**Mus musculus Serine/threonine-protein kinase SIK3 (Sik3) [Q6P4S6]**

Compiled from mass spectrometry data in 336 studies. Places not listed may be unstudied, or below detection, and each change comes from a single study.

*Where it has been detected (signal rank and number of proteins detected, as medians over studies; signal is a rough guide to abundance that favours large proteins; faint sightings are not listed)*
- midbrain | #570 of 5100 (1 study)
- thalamus | #980 of 8800 (1 study)
- ventral tegmental area | #650 of 3200 (1 study)
- frontal cortex | #860 of 5400 (2 studies, 430 to 1300)
- hypothalamus | #1100 of 6000 (7 studies, 960 to 2000)
- MIN6 cells | #1100 of 5600 (2 studies, 450 to 1700)
- striatum | #1100 of 5400 (8 studies, middle half 1000 to 1400)
- olfactory bulb | #1300 of 5200 (2 studies, 1200 to 1300)
- activated CD4+ T cells | #1300 of 4800 (1 study)
- nucleus pulposus | #1300 of 4300 (1 study)
- nucleus accumbens | #1500 of 5400 (1 study)
- Th2 cells | #1700 of 7200 (2 studies, 1500 to 2000)
- B16-F10 cells | #1800 of 7400 (1 study)
- B cells | #1800 of 7500 (1 study)
- brain | #1600 of 5300 (40 studies, middle half 1400 to 2000)
- forebrain excitatory neurons | #1500 of 4700 (1 study)
- corpus callosum | #1700 of 5100 (2 studies, 1500 to 1900)
- bEnd.3 cells | #1800 of 5300 (2 studies)
- hippocampus | #1600 of 4500 (34 studies, middle half 1400 to 1900)
- lung fibroblasts | #2100 of 7100 (1 study)
- dentate gyrus | #1500 of 3800 (2 studies, 1300 to 1700)
- E0771 cells | #1900 of 6000 (1 study)
- spinal cord | #1500 of 3400 (4 studies, 1100 to 1900)
- cerebral cortex | #1800 of 5000 (13 studies, middle half 1300 to 2300)
- primary neurons | #2400 of 9200 (1 study)
- MH22a cells | #2100 of 6300 (1 study)
- cortical astrocytes | #2200 of 6500 (1 study)
- tenocytes | #2100 of 6200 (1 study)
- soleus muscle | #1900 of 5000 (3 studies, 1400 to 2900)
- prefrontal cortex | #2100 of 5600 (4 studies, 1800 to 2400)
- brainstem | #2000 of 5000 (2 studies, 1800 to 2100)
- glomeruli | #2800 of 9700 (1 study)
- cortex | #2100 of 5400 (2 studies, 1400 to 2800)
- cultured hippocampal neurons | #1900 of 4400 (1 study)
- heart left ventricle | #2100 of 5000 (3 studies, 1700 to 2900)
- NIH-3T3 cells | #2300 of 5800 (4 studies, 2000 to 3200)
- cerebellum | #2300 of 6000 (7 studies, 1700 to 2600)
- embryo head | #2600 of 7400 (1 study)
- lung tumor-derived cells | #1400 of 2000 (1 study)
- left atrium | #2300 of 5300 (2 studies, 1800 to 2800)
- forebrain | #2800 of 7600 (1 study)
- right atrium | #2400 of 5500 (2 studies, 1900 to 3000)
- podocytes | #2800 of 7400 (1 study)
- NSC-34 cells | #2700 of 6300 (1 study)
- testis | #3000 of 7800 (4 studies, 2200 to 4800)
- lymph node T cells | #2900 of 7000 (1 study)
- cancer-associated fibroblasts | #2600 of 5500 (1 study)
- cardiomyocytes | #2700 of 5800 (2 studies)
- B16 cells | #2700 of 5600 (1 study)
- RAW264.7 cells | #2600 of 5100 (2 studies, 2300 to 2900)
- hippocampal neurons | #3100 of 7300 (2 studies, 2500 to 3700)
- Th17 cells | #2800 of 6000 (1 study)
- C2C12 cells | #3100 of 7200 (1 study)
- right ventricle | #2600 of 4900 (3 studies, 2000 to 2700)
- N9 microglia | #2900 of 6300 (1 study)
- pancreatic islets | #3200 of 7200 (4 studies, 2800 to 3500)
- gastruloids | #2800 of 5500 (1 study)
- retina | #3200 of 7300 (3 studies, 1700 to 4400)
- inhibitory forebrain neurons | #2300 of 3800 (1 study)
- epididymal white adipose tissue | #2600 of 4800 (1 study)
- left ventricle | #2700 of 4900 (4 studies, 1900 to 2900)
- cortical neurons | #2800 of 5500 (6 studies, 1300 to 3300)
- bone marrow inflammatory monocytes | #3200 of 6700 (1 study)
- LLC cells | #2900 of 5500 (1 study)
- embryonic fibroblasts | #3200 of 6600 (16 studies, middle half 2700 to 4100)
- posterior presomitic mesoderm | #3400 of 7400 (1 study)
- naive CD4+ T cells | #2600 of 4500 (1 study)
- blood progenitor cells | #3600 of 8300 (1 study)
- spinal cord macrophages | #3600 of 8400 (1 study)
- gonadal adipose tissue | #3200 of 6400 (1 study)
- cortical neurons (Mus musculus with West Nile virus) | #2800 of 4800 (1 study)
- skeletal muscle | #3300 of 6500 (3 studies, 2400 to 5100)
- pancreas | #3600 of 7900 (1 study)
- brown adipose tissue | #3000 of 5300 (3 studies, 2600 to 4400)
- heart | #2800 of 4800 (14 studies, middle half 2100 to 3200)
- large intestine | #3600 of 7300 (1 study)
- anterior presomitic mesoderm | #3600 of 7500 (1 study)
- NCU10K cells | #2500 of 3600 (1 study)
- somites | #3700 of 7500 (1 study)
- Hepa 1-6 cells | #3300 of 6100 (2 studies, 1300 to 5300)
- hippocampal graft (Homo sapiens with Mus musculus) | #3700 of 7600 (1 study)
- natural killer cells | #2900 of 4600 (1 study)
- cortico-hippocampal neurons | #2600 of 3800 (1 study)
- CD8+ T cells | #3500 of 6800 (11 studies, middle half 2200 to 4300)
- iKras PDAC cells | #3100 of 5100 (1 study)
- immortalized bone marrow-derived macrophages | #3000 of 4800 (2 studies, 2500 to 3500)
- pericytes | #3100 of 5000 (1 study)
- bone marrow | #3400 of 6200 (1 study)
- astrocytes | #3400 of 6200 (1 study)
- bone marrow-derived macrophages | #3700 of 7200 (2 studies, 2800 to 4500)
- skin fibroblasts | #3200 of 5400 (1 study)
- spleen | #4000 of 8300 (3 studies, 3200 to 5000)
- CLU177 cells | #2800 of 4100 (1 study)
- liver | #3500 of 6100 (24 studies, middle half 3100 to 3900)
- subcutaneous white adipose tissue | #3500 of 6100 (1 study)
- fibroblasts | #3600 of 6400 (2 studies, 2200 to 5000)
- calvarial osteoblasts | #3100 of 4800 (1 study)
- activated B cells | #4000 of 7800 (2 studies, 3800 to 4100)
- neocortex | #3300 of 5100 (1 study)
- stomach | #4000 of 7700 (2 studies, 3500 to 4500)
- brain endothelial cells | #3900 of 7200 (1 study)
- kidney | #3700 of 6600 (13 studies, middle half 2800 to 4000)
- sciatic nerve | #3900 of 7000 (3 studies, 3300 to 4500)
- kidney tubules | #3600 of 6100 (2 studies, 3500 to 3800)
- ovary | #3900 of 6900 (2 studies, 3700 to 4100)
- T cells | #4100 of 7400 (1 study)
- primary myoblasts | #3700 of 6000 (1 study)
- embryonic stem cells | #3900 of 6800 (8 studies, middle half 3600 to 4400)
- CD4+ T cells | #4100 of 7100 (5 studies, 3000 to 4600)
- subcutaneous adipose tissue | #4500 of 8700 (1 study)
- lung | #4200 of 7400 (6 studies, 3200 to 5700)
- lung tumor | #3600 of 5500 (1 study)
- cytotoxic T cells | #3900 of 6600 (5 studies, 3200 to 4200)
- embryo | #3700 of 5700 (1 study)
- visceral adipose tissue | #4600 of 8700 (1 study)
- Neuro-2a cells | #4300 of 7200 (2 studies, 3900 to 4700)
- head | #3800 of 5800 (1 study)
- cardiac outflow tract | #4000 of 6200 (1 study)
- lung adenocarcinoma cells | #3800 of 5500 (1 study)
- spermatogonia | #4400 of 7300 (1 study)
- ML-1 cells | #4300 of 7000 (1 study)
- splenic red pulp macrophages | #4200 of 6400 (1 study)
- colon epithelial cells | #4600 of 7700 (1 study)
- muscle stem cells | #4300 of 6900 (1 study)
- hepatoma cells | #5000 of 8600 (1 study)
- MutuDC cells | #4300 of 6400 (1 study)
- kidney glomerulus | #5200 of 8800 (1 study)
- thoracic aorta | #5100 of 7900 (1 study)
- microglia | #5400 of 8500 (2 studies, 4800 to 6000)
- IMG microglial cells | #5500 of 8300 (1 study)
- thymus | #5500 of 8000 (1 study)
- dorsal root ganglion | #5800 of 8800 (2 studies, 5400 to 6100)
- spinal cord stem cell cultures | #5400 of 7700 (1 study)
- BV-2 cells | #5600 of 8100 (1 study)
- colon | #6100 of 9400 (2 studies, 6000 to 6100)

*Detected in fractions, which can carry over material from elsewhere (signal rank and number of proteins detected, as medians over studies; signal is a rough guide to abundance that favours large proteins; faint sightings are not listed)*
- cerebral cortex, synaptoneurosomes | #1300 of 8600 (1 study)
- hippocampus, cytosol | #1800 of 7800 (1 study)
- small intestinal epithelial cells, cytosol | #1400 of 4900 (1 study)
- cerebral cortex, cytosol | #2000 of 8200 (1 study)
- striatum, synaptosomes | #2200 of 7800 (1 study)

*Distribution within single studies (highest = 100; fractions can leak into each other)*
- brain 100, liver 34, kidney 33
- brain 100, liver 44, kidney 40
- brain 100, heart 55, kidney 35, skeletal muscle 35, down to large intestine 24
- dorsal spinal cord 100, sciatic nerve 38, paw skin 19, dorsal root ganglion 15
- fractions of neural stem cells: nucleus 100, cytosol 24, whole 24
- striatum 100, tectum 95, septum 88, hippocampus 79, down to cerebellum 47

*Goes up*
- LPS + IL-4 stimulation vs naive, in primary B cells from mouse lymph nodes, activated in culture: 13× (n=3)
- activated vs naive, in primary B cells from mouse lymph nodes: 2× (n=3)
- anti-IgM (40 h) vs naive, in B cells purified from lymph nodes of adult C57BL/6 mice: 1.7× (n=3)
- anti-IgM + anti-CD40 (40 h) vs naive, in B cells purified from lymph nodes of adult C57BL/6 mice: 1.6× (n=3)
- anti-IgM + anti-CD40 + IL-4 (40 h) vs naive, in B cells purified from lymph nodes of adult C57BL/6 mice: 2.5× (n=3)
- anti-IgM + IL-4 (40 h) vs naive, in B cells purified from lymph nodes of adult C57BL/6 mice: 2.5× (n=3)
- 4 weeks vs 1 week of age, in brain of C57BL/6J mice: 2.3× (n=9)
- CD3/CD28 stimulation for 48 h vs not stimulated, Foxk1 knockout, in CD8+ T cells from wild-type mice: 2.2× (n=4)
- ZNG1 mutant vs wild type, both with Beng50, in cultured mouse cells with mutant ZNG1 vs cultured mouse cells with wild-type ZNG1: 2× (n=4)
- Usp30 knockout vs wild type, IL-2 maintained, in in vitro activated cytotoxic T lymphocytes from mouse, maintained in IL-2: 1.5× (n=4)
- 24 h of epiblast-like cell induction vs untreated, in mouse embryonic stem cells (E14TG2a) differentiated towards epiblast-like cells: 1.5× (n=4)
- 48 h of epiblast-like cell induction vs untreated, in mouse embryonic stem cells (E14TG2a) differentiated towards epiblast-like cells: 2.3× (n=4)
- 72 h of epiblast-like cell induction vs untreated, in mouse embryonic stem cells (E14TG2a) differentiated towards epiblast-like cells: 1.9× (n=4)
- 2iL to serum/LIF for 7 days vs 2iL, in mouse E14Tg2a embryonic stem cells: quantified only in SL day 7 (n=3)
- 48 h vs 0 h, in mouse embryonic stem cell-derived gastruloids: 1.6× (n=3)
- 72 h vs 0 h, in mouse embryonic stem cell-derived gastruloids: 1.6× (n=3)
- Neisseria OMVs (50 µg/mL, 24 h) vs PBS, in mouse macrophages in culture: 3.1× (n=3)
- CpG vs mock, in MutuDC dendritic cell line from mouse: 1.6× (n=3)
- early pachytene vs zygotene spermatocytes, in sorted male germ cells from mouse testis: 3.5× (n=3)

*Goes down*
- Eif4a1 knockout vs wild type, in splenic B cells from Cd23-cre mice activated for 24 h on CD40L-expressing feeder cells with IL-4: 1.9× (n=3)
- LPS plus dexamethasone vs LPS alone (24 h), in bone marrow-derived macrophages differentiated in vitro with M-CSF from C57BL/6J mice: 1.6× (n=4)
- PD184352 (2 uM) vs no inhibitor, both GP33-stimulated for 24 h, in CD8 T cells sorted from lymph nodes of P14 TCR-transgenic mice after in vitro peptide stimulation: 1.8× (n=3)
- DSS colitis day 80 vs healthy, in decellularized extracellular matrix of colon from mice: 1.5× (n=5)
- day 3 vs day 0 of reprogramming, wild-type, in mouse embryonic fibroblasts and early iPSC colonies during reprogramming with Yamanaka factors: 1.7× (n=3)
- 2i + LIF medium vs serum + LIF medium, in 46C mouse embryonic stem cells: 1.5× (n=2)
- Rbm20-R636Q homozygous (DCM) vs wild type, both given PBS, in hearts of mice: 1.4× (n=4)
- Rbm20 R636Q knock-in vs wild type, in NP-40 soluble fraction of left ventricles of 14-17 week old mice: 1.4× (n=6)
- 30% caloric restriction vs ad libitum feeding, both with vehicle, in kidney of adult male C57Bl6 mice: quantified only in ad libitum (n=5)
- Slc6a6 (TauT) knockout vs wild type, in Lin-negative leukemia stem cells sorted from spleens of leukemic mice: 1.9× (n=5)
- 24 h 2D culture of primary hepatocytes vs whole liver, in primary hepatocytes isolated from liver of adult male C57BL/6NTac mice and 2D-cultured vs liver of adult male C57BL/6NTac mice: quantified only in Liver (n=8)
- zygotene vs leptotene spermatocytes, in sorted male germ cells from mouse testis: 5.4× (n=3)
- early diplotene vs late pachytene spermatocytes, in sorted male germ cells from mouse testis: 1.8× (n=3)
- fluvastatin pre-treatment vs none, both LPS + IL-4 in cholesterol-free medium, in splenic B cells from adult C57BL/6J mice: 1.8× (n=4)

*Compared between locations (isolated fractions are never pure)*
- isolated brain endothelial cells vs full brain tissue, in Mus musculus: 42× lower (n=4)
- dorsal spinal cord vs dorsal root ganglia, in Mus musculus: 6.6× higher (n=6)
- kidney vs brain, in Mus musculus: 3.1× lower (n=2)
- kidney vs brain, in Mus musculus: 2.5× lower (n=2)
- liver vs brain, in Mus musculus: 3× lower (n=2)
- liver vs brain, in Mus musculus: 2.3× lower (n=2)
- nucleus vs whole cell input, in mouse neural stem cells: 4.1× higher (n=4)
- nucleus vs cytosol, in mouse neural stem cells: 4× higher (n=4)

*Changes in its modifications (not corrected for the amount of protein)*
- S1026 phosphorylation (Q6P4S6): insulin stimulation vs no insulin, both untreated, in 3T3-L1 adipocytes differentiated in culture from fibroblasts: 2.6× lower (n=4)
- S1218 phosphorylation (Q6P4S6): insulin stimulation vs no insulin, both untreated, in 3T3-L1 adipocytes differentiated in culture from fibroblasts: 2.2× higher (n=4)
- S1218 phosphorylation (Q6P4S6): full-length Fgfr2 overexpression vs GFP, in mouse NMuMG mammary epithelial cells stably expressing the indicated construct: 1.6× higher (n=4)
- S1218 phosphorylation (Q6P4S6): Fgfr2 lacking exon 18 overexpression vs GFP, in mouse NMuMG mammary epithelial cells stably expressing the indicated construct: 2.4× higher (n=4)
- S1218 phosphorylation (Q6P4S6): Fgfr2 lacking exon 18 vs full-length Fgfr2, in mouse NMuMG mammary epithelial cells stably expressing the indicated construct: 1.5× higher (n=4)
- S1218 phosphorylation (Q6P4S6): Fgfr2 lacking exon 18 fused to Bicc1 vs full-length Fgfr2 fused to Bicc1, in mouse NMuMG mammary epithelial cells stably expressing the indicated construct: 1.5× higher (n=3)
- S551 phosphorylation (Q6P4S6): MEK inhibitor vs DMSO, in mouse Ba/F3 pro-B cells expressing JAK2 V617F: quantified only in MEK inhibitor (n=4)
- S551 phosphorylation (Q6P4S6): cisplatin (5 µM, 4 h) vs untreated, in mouse embryonic stem cells grown in SILAC medium: 1.6× higher (n=6)
- S551 phosphorylation (Q6P4S6): Fgfr2 lacking exon 18 overexpression vs GFP, in mouse NMuMG mammary epithelial cells stably expressing the indicated construct: 1.5× higher (n=4)
- S591 phosphorylation (Q6P4S6): BCNU and auranofin (2 h) vs untreated, both stimulated with insulin, in 3T3-L1 adipocytes differentiated in culture from fibroblasts: 3.3× higher (n=4)
- S591 phosphorylation (Q6P4S6): 72 h of epiblast-like cell induction vs untreated, in mouse embryonic stem cells (E14TG2a) differentiated towards epiblast-like cells: 3.2× higher (n=4)
- S591 phosphorylation (Q6P4S6): 32 °C vs 37 °C, both in 350 mOsm/l medium, in quiescent primary lung fibroblasts from mice, grown to confluence in culture: 1.4× higher (n=2)
- S591 phosphorylation (Q6P4S6): Fgfr2 lacking exon 18 overexpression vs GFP, in mouse NMuMG mammary epithelial cells stably expressing the indicated construct: 3× higher (n=4)
- S592 phosphorylation (Q6P4S6): ruxolitinib and EPO vs EPO alone, wild-type JAK2, in mouse Ba/F3 pro-B cells expressing JAK2: 1.7× higher (n=4)
- S592 phosphorylation (Q6P4S6): 72 h of epiblast-like cell induction vs untreated, in mouse embryonic stem cells (E14TG2a) differentiated towards epiblast-like cells: 3.8× higher (n=4)
- S674 phosphorylation (Q6P4S6): MEK inhibitor vs DMSO, in mouse Ba/F3 pro-B cells expressing JAK2 V617F: quantified only in MEK inhibitor (n=4)
- S674 phosphorylation (Q6P4S6): long-acting glucagon analogue vs vehicle, chow diet, in liver of mice: 2.1× higher (n=4)
- S779 phosphorylation (Q6P4S6): ruxolitinib and EPO vs EPO alone, wild-type JAK2, in mouse Ba/F3 pro-B cells expressing JAK2: 1.9× lower (n=4)
- S779 phosphorylation (Q6P4S6): Fgfr2 lacking exon 18 overexpression vs GFP, in mouse NMuMG mammary epithelial cells stably expressing the indicated construct: 2× higher (n=4)
- S884 phosphorylation (Q6P4S6): BCNU and auranofin (2 h) vs untreated, both stimulated with insulin, in 3T3-L1 adipocytes differentiated in culture from fibroblasts: 1.9× higher (n=4)
- S884 phosphorylation (Q6P4S6): insulin stimulation vs no insulin, both untreated, in 3T3-L1 adipocytes differentiated in culture from fibroblasts: quantified only in control insulin (n=4)
- S914 phosphorylation (Q6P4S6): full-length Fgfr2 overexpression vs GFP, in mouse NMuMG mammary epithelial cells stably expressing the indicated construct: 1.5× higher (n=4)
- S914 phosphorylation (Q6P4S6): Fgfr2 lacking exon 18 overexpression vs GFP, in mouse NMuMG mammary epithelial cells stably expressing the indicated construct: 2.4× higher (n=4)
- S914 phosphorylation (Q6P4S6): Fgfr2 lacking exon 18 vs full-length Fgfr2, in mouse NMuMG mammary epithelial cells stably expressing the indicated construct: 1.6× higher (n=4)
- T221 phosphorylation (Q6P4S6): TrkC D240A;D242A knock-in vs wild type, in cortex of 4-6 week-old mice: 1.3× higher (n=4)
- T221 phosphorylation (Q6P4S6): Fgfr2 lacking exon 18 vs full-length Fgfr2, in mouse NMuMG mammary epithelial cells stably expressing the indicated construct: 2.6× higher (n=4)
- T221 phosphorylation (Q6P4S6): Fgfr2 lacking exon 18 fused to Bicc1 vs full-length Fgfr2 fused to Bicc1, in mouse NMuMG mammary epithelial cells stably expressing the indicated construct: 1.7× higher (n=3)
- T469 phosphorylation (Q6P4S6): 32 °C vs 37 °C, both in 350 mOsm/l medium, in quiescent primary lung fibroblasts from mice, grown to confluence in culture: 1.8× lower (n=2)
- T469 phosphorylation (Q6P4S6): Fgfr2 lacking exon 18 overexpression vs GFP, in mouse NMuMG mammary epithelial cells stably expressing the indicated construct: 2.3× higher (n=4)
- T469 phosphorylation (Q6P4S6): Fgfr2 lacking exon 18 vs full-length Fgfr2, in mouse NMuMG mammary epithelial cells stably expressing the indicated construct: 1.6× higher (n=4)